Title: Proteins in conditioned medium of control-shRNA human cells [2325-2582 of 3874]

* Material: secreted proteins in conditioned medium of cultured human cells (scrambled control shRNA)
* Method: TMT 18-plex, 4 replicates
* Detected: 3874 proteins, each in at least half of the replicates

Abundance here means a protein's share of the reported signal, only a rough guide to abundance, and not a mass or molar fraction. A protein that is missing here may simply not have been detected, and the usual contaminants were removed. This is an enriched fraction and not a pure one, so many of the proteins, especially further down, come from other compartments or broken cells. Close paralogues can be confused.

rank	gene	accession	abundance (ppm)	annotated in
2325	DYNC1LI1	Q9Y6G9	13	cytoplasm and chromosome
2326	PXK	Q7Z7A4	13	cytoplasm and cell membrane
2327	CHMP4A	Q9BY43	13	cytoplasmic vesicle membrane and late endosome membrane
2328	RPL36	Q9Y3U8	13	cytoplasm and cytosol
2329	MGAT1	P26572	13	Golgi and cytoplasm
2330	MMP15	P51511	13	membrane
2331	UBFD1	O14562	13	
2332	BAIAP2	Q9UQB8	13	cytoplasm and membrane
2333	ITSN1	Q15811	13	endomembrane system and synapse
2334	ICAM2	P13598	13	membrane and cell projection
2335	BASP1	P80723	13	cell membrane and cell projection
2336	AP1G2	O75843	13	Golgi and cytoplasmic vesicle membrane
2337	UPF2	Q9HAU5	13	cytoplasm and perinuclear region
2338	CIP2A	Q8TCG1	13	cytoplasm and chromosome
2339	AREG	P15514	13	membrane
2340	TYW5	A2RUC4	13	
2341	PCDHB16	Q9NRJ7	12	membrane
2342	DDI2	Q5TDH0	12	cytoplasm and cytosol
2343	USP24	Q9UPU5	12	
2344	AARSD1	Q9BTE6	12	cytoplasm
2345	LRBA	P50851	12	cell membrane and endoplasmic reticulum
2346	METRNL	Q641Q3	12	secreted
2347	UBQLN1	Q9UMX0	12	cytoplasm and nucleus
2348	SPECC1	Q5M775	12	nucleus and membrane
2349	RRAS	P10301	12	cell membrane
2350	UBAP2L	Q14157	12	nucleus and chromosome
2351	CALCOCO2	Q13137	12	cytoplasm and perinuclear region
2352	CDC42BPB	Q9Y5S2	12	cytoplasm and cell membrane
2353	NDUFV1	P49821	12	mitochondrion
2354	GTPBP4	Q9BZE4	12	nucleus and nucleolus
2355	NEK9	Q8TD19	12	cytoplasm and nucleus
2356	TACSTD2	P09758	12	membrane
2357	RBM12B	Q8IXT5	12	
2358	CTSF	Q9UBX1	12	lysosome
2359	GET4	Q7L5D6	12	cytoplasm and cytosol
2360	IGFBPL1	Q8WX77	12	secreted
2361	PPP2R1B	P30154	12	
2362	LRP2	P98164	12	apical cell membrane and endosome lumen
2363	ARL6IP5	O75915	12	endoplasmic reticulum and cell membrane
2364	PC	P11498	12	mitochondrion
2365	PPP1R8	Q12972	12	nucleus and cytoplasm
2366	ADGRE5	P48960	12	cell membrane and secreted
2367	PNPT1	Q8TCS8	12	cytoplasm and mitochondrion
2368	TYMS	P04818	12	nucleus and cytoplasm
2369	DNAJB11	Q9UBS4	12	endoplasmic reticulum
2370	VIRMA	Q69YN4	12	nucleus and nucleoplasm
2371	SGCE	O43556	12	cell membrane and sarcolemma
2372	RRAS2	P62070	12	cell membrane and Golgi
2373	GLRX5	Q86SX6	12	mitochondrion
2374	PDZD11	Q5EBL8	12	secreted and cytoplasm
2375	DDX19B	Q9UMR2	12	cytoplasm and nucleus
2376	PRPF31	Q8WWY3	12	nucleus and cajal body
2377	RPS26	P62854	12	cytoplasm and cytosol
2378	HINT2	Q9BX68	12	mitochondrion
2379	HTRA2	O43464	12	mitochondrion and endoplasmic reticulum
2380	MORF4L2	Q15014	12	nucleus
2381	UXS1	Q8NBZ7	12	Golgi
2382	ZFYVE19	Q96K21	12	cytoplasm and cytoskeleton
2383	CAMK1D	Q8IU85	12	cytoplasm and nucleus
2384	NES	P48681	12	
2385	POP1	Q99575	12	nucleus and nucleolus
2386	UBASH3B	Q8TF42	11	cytoplasm and nucleus
2387	FBXO22	Q8NEZ5	11	cytoplasm and nucleus
2388	CAMK2G	Q13555	11	sarcoplasmic reticulum membrane
2389	TP53	P04637	11	cytoplasm and nucleus
2390	AP3S1	Q92572	11	Golgi and cytoplasmic vesicle membrane
2391	SNRPE	P62304	11	cytoplasm and cytosol
2392	ARHGAP12	Q8IWW6	11	
2393	ARHGAP5	Q13017	11	cytoplasm and cell membrane
2394	ST8SIA4	Q92187	11	Golgi and secreted
2395	RRAGC	Q9HB90	11	cytoplasm and nucleus
2396	FKBP5	Q13451	11	cytoplasm and nucleus
2397	RNF25	Q96BH1	11	cytoplasm
2398	ABRACL	Q9P1F3	11	
2399	GOSR1	O95249	11	Golgi
2400	SNF8	Q96H20	11	cytoplasm and endosome membrane
2401	LSM14A	Q8ND56	11	cytoplasm and p-body
2402	PDPR	Q8NCN5	11	mitochondrion
2403	ALDH1B1	P30837	11	mitochondrion
2404	DCBLD1	Q8N8Z6	11	membrane
2405	SEMA4C	Q9C0C4	11	postsynaptic density membrane and cytoplasmic vesicle
2406	NXF1	Q9UBU9	11	nucleus and nucleoplasm
2407	PAK1IP1	Q9NWT1	11	nucleus and nucleolus
2408	UBA5	Q9GZZ9	11	cytoplasm and nucleus
2409	UMPS	P11172	11	
2410	UBR1	Q8IWV7	11	cytoplasm and cytosol
2411	GPD1L	Q8N335	11	cytoplasm
2412	PPP1R2	P41236	11	
2413	HEXIM1	O94992	11	nucleus and cytoplasm
2414	EIF4G3	O43432	11	
2415	KLC4	Q9NSK0	11	cytoplasm and cytoskeleton
2416	TRIP13	Q15645	11	
2417	FGFR1	P11362	11	cell membrane and nucleus
2418	FNBP1L	Q5T0N5	11	cytoplasm and cytoskeleton
2419	CSNK2A2	P19784	11	nucleus and cytoplasm
2420	SF3B6	Q9Y3B4	11	nucleus
2421	RNF2	Q99496	11	nucleus and cytoplasm
2422	DRG2	P55039	11	nucleus and cytoplasm
2423	HS3ST1	O14792	11	Golgi
2424	GGPS1	O95749	11	cytoplasm and perinuclear region
2425	C17orf75	Q9HAS0	11	Golgi and cytoplasmic vesicle
2426	MFAP1	P55081	11	nucleus
2427	MAD1L1	Q9Y6D9	11	nucleus and chromosome
2428	CLNS1A	P54105	11	cytoplasm and cytosol
2429	SNW1	Q13573	11	nucleus
2430	BLVRB	P30043	11	cytoplasm
2431	CHMP1B	Q7LBR1	11	cytoplasm and cytosol
2432	WBP2	Q969T9	11	cytoplasm and nucleus
2433	SYMPK	Q92797	10	cytoplasm and cytoskeleton
2434	SYNJ2	O15056	10	cytoplasm and cell membrane
2435	GOLGA4	Q13439	10	cytoplasm and Golgi
2436	MNAT1	P51948	10	nucleus
2437	LIMCH1	Q9UPQ0	10	cytoplasm and cytoskeleton
2438	CFP	P27918	10	secreted
2439	TNFRSF11B	O00300	10	secreted
2440	NOTCH1	P46531	10	cell membrane and late endosome membrane
2441	RANBP3	Q9H6Z4	10	cytoplasm and nucleus
2442	PDHA1	P08559	10	mitochondrion
2443	PTPRJ	Q12913	10	cell membrane and cell projection
2444	NRDC	O43847	10	mitochondrion and cell projection
2445	RCOR1	Q9UKL0	10	nucleus
2446	PPIL3	Q9H2H8	10	
2447	PRMT7	Q9NVM4	10	cytoplasm and cytosol
2448	YES1	P07947	10	cell membrane and cytoplasm
2449	SLIT2	O94813	10	secreted
2450	NCAPH	Q15003	10	nucleus and cytoplasm
2451	NOMO1	Q15155	10	endoplasmic reticulum
2452	FAM107B	Q9H098	10	
2453	MCMBP	Q9BTE3	10	nucleus
2454	RPE	Q96AT9	10	
2455	HOMER3	Q9NSC5	10	cytoplasm and postsynaptic density
2456	SHOC2	Q9UQ13	10	cytoplasm and nucleus
2457	RRAGA	Q7L523	10	cytoplasm and nucleus
2458	SF3B4	Q15427	10	nucleus
2459	SERPINB7	O75635	10	cytoplasm
2460	IFT25	Q9Y547	10	cell projection and cilium
2461	IL18	Q14116	9.9	cytoplasm and cytosol
2462	TIMM9	Q9Y5J7	9.9	mitochondrion
2463	PPP4R3B	Q5MIZ7	9.8	cytoplasm and cytoskeleton
2464	ZNF622	Q969S3	9.8	cytoplasm and nucleus
2465	MILR1	Q7Z6M3	9.8	cell membrane
2466	C8orf82	Q6P1X6	9.8	
2467	SRP54	P61011	9.8	nucleus and cytoplasm
2468	IGFBP6	P24592	9.8	secreted
2469	VPS36	Q86VN1	9.8	cytoplasm and endosome
2470	NCKIPSD	Q9NZQ3	9.8	nucleus
2471	GOLGA3	Q08378	9.8	cytoplasm and Golgi
2472	HDHD3	Q9BSH5	9.7	
2473	ZC3HAV1	Q7Z2W4	9.7	cytoplasm and nucleus
2474	NTN4	Q9HB63	9.7	secreted and extracellular space
2475	ENOSF1	Q7L5Y1	9.7	mitochondrion
2476	CNOT3	O75175	9.7	cytoplasm and nucleus
2477	PDGFD	Q9GZP0	9.7	secreted
2478	ADGRL2	O95490	9.7	postsynaptic cell membrane
2479	PYCARD	Q9ULZ3	9.7	cytoplasm and inflammasome
2480	SRPK1	Q96SB4	9.7	cytoplasm and nucleus
2481	DFFA	O00273	9.7	cytoplasm
2482	CMTR1	Q8N1G2	9.6	nucleus
2483	ANKFY1	Q9P2R3	9.6	cytoplasm and endosome membrane
2484	ANKRD17	O75179	9.6	cytoplasm and nucleus
2485	BOLA3	Q53S33	9.6	mitochondrion
2486	RBKS	Q9H477	9.6	cytoplasm and nucleus
2487	CFAP20	Q9Y6A4	9.6	nucleus and cytoplasm
2488	MAPRE2	Q15555	9.5	cytoplasm and cytoskeleton
2489	MICAL2	O94851	9.5	nucleus and cytoplasm
2490	MMS19	Q96T76	9.5	nucleus and cytoplasm
2491	GIT2	Q14161	9.5	
2492	GALNT4	Q8N4A0	9.5	Golgi
2493	BRK1	Q8WUW1	9.5	cytoplasm and cytoskeleton
2494	CPSF2	Q9P2I0	9.5	nucleus
2495	TRAPPC1	Q9Y5R8	9.5	Golgi and endoplasmic reticulum
2496	CSGALNACT2	Q8N6G5	9.5	Golgi
2497	POLR2B	P30876	9.5	nucleus
2498	KRI1	Q8N9T8	9.4	
2499	SZRD1	Q7Z422	9.4	
2500	SCAF11	Q99590	9.4	nucleus
2501	COL8A1	P27658	9.4	secreted and extracellular space
2502	LIN7C	Q9NUP9	9.4	cell membrane and basolateral cell membrane
2503	EXOSC3	Q9NQT5	9.4	cytoplasm and nucleus
2504	PAAF1	Q9BRP4	9.4	
2505	CMAS	Q8NFW8	9.4	nucleus
2506	UPF3B	Q9BZI7	9.4	nucleus and cytoplasm
2507	VLDLR	P98155	9.4	cell membrane and membrane
2508	RASA1	P20936	9.4	cytoplasm
2509	ARIH1	Q9Y4X5	9.4	cytoplasm and nucleus
2510	ATXN2L	Q8WWM7	9.3	membrane and cytoplasm
2511	SMURF2	Q9HAU4	9.3	nucleus and cytoplasm
2512	CHERP	Q8IWX8	9.3	cytoplasm and perinuclear region
2513	LARP7	Q4G0J3	9.3	nucleus and nucleoplasm
2514	DIP2B	Q9P265	9.3	cell projection and dendrite
2515	GPX3	P22352	9.3	secreted
2516	HOOK3	Q86VS8	9.2	cytoplasm and cytoskeleton
2517	SMARCA1	P28370	9.2	nucleus and chromosome
2518	RBBP6	Q7Z6E9	9.2	nucleus and nucleolus
2519	CLASP1	Q7Z460	9.2	cytoplasm and cytoskeleton
2520	RNASEH2C	Q8TDP1	9.2	nucleus
2521	STMN3	Q9NZ72	9.2	Golgi and cell projection
2522	CA2	P00918	9.2	cytoplasm and cell membrane
2523	RBM4B	Q9BQ04	9.2	nucleus and nucleolus
2524	ATP6V1D	Q9Y5K8	9.2	membrane and cytoplasmic vesicle
2525	FBP1	P09467	9.1	
2526	STX8	Q9UNK0	9.1	membrane
2527	SPRYD4	Q8WW59	9.1	
2528	PMPCB	O75439	9.1	mitochondrion
2529	STXBP3	O00186	9.1	cytoplasm and cytosol
2530	HDDC3	Q8N4P3	9.1	
2531	ARAP1	Q96P48	9.1	cytoplasm and Golgi
2532	UBE2H	P62256	9.1	
2533	FKBP14	Q9NWM8	9	endoplasmic reticulum
2534	NCAPG	Q9BPX3	9	nucleus and cytoplasm
2535	H1-0	P07305	9	nucleus and chromosome
2536	MRPL12	P52815	9	mitochondrion
2537	BOD1L1	Q8NFC6	8.9	chromosome
2538	PALLD	Q8WX93	8.9	cytoplasm and cytoskeleton
2539	INS	P01308	8.9	secreted
2540	BUD31	P41223	8.8	nucleus
2541	CCDC86	Q9H6F5	8.8	nucleus and chromosome
2542	MAP7D1	Q3KQU3	8.8	cytoplasm and cytoskeleton
2543	PPP2R2D	Q66LE6	8.8	cytoplasm
2544	CC2D1B	Q5T0F9	8.8	nucleus
2545	COL2A1	P02458	8.8	secreted and extracellular space
2546	MDC1	Q14676	8.8	nucleus and chromosome
2547	EML3	Q32P44	8.8	cytoplasm and cytoskeleton
2548	NIPBL	Q6KC79	8.8	nucleus and chromosome
2549	THOC5	Q13769	8.7	nucleus and cytoplasm
2550	ADGRG6	Q86SQ4	8.7	cell membrane
2551	ARMC6	Q6NXE6	8.7	
2552	BABAM2	Q9NXR7	8.7	cytoplasm and nucleus
2553	UBE2R2	Q712K3	8.7	
2554	RHEB	Q15382	8.7	endomembrane system and lysosome
2555	RBM17	Q96I25	8.7	nucleus
2556	HDAC1	Q13547	8.7	nucleus
2557	NADK2	Q4G0N4	8.7	mitochondrion
2558	MPHOSPH6	Q99547	8.6	nucleus and nucleolus
2559	DENND10P1	Q6NSW5	8.6	late endosome
2560	ANOS1	P23352	8.6	cell membrane and secreted
2561	AMPH	P49418	8.6	cytoplasmic vesicle and secretory vesicle
2562	EWSR1	Q01844	8.6	nucleus and cytoplasm
2563	CCAR2	Q8N163	8.6	nucleus and cytoplasm
2564	ABHD10	Q9NUJ1	8.6	mitochondrion
2565	AFG2A	Q8NB90	8.5	cytoplasm and mitochondrion
2566	INF2	Q27J81	8.5	cytoplasm and perinuclear region
2567	TIE1	P35590	8.5	cell membrane
2568	CADM4	Q8NFZ8	8.5	membrane
2569	DYNLT1	P63172	8.5	Golgi and cytoplasm
2570	PCDHB11	Q9Y5F2	8.5	cell membrane
2571	ADD1	P35611	8.5	cytoplasm and cytoskeleton
2572	CRABP2	P29373	8.4	cytoplasm and endoplasmic reticulum
2573	ZMAT2	Q96NC0	8.4	nucleus
2574	APPL1	Q9UKG1	8.4	early endosome membrane and nucleus
2575	NTMT1	Q9BV86	8.4	nucleus
2576	ANK2	Q01484	8.4	cytoplasm and cytoskeleton
2577	RBCK1	Q9BYM8	8.4	
2578	RAD1	O60671	8.4	nucleus
2579	RING1	Q06587	8.4	nucleus
2580	RNF14	Q9UBS8	8.3	cytoplasm and nucleus
2581	TK1	P04183	8.3	cytoplasm
2582	C9orf78	Q9NZ63	8.3	nucleus and chromosome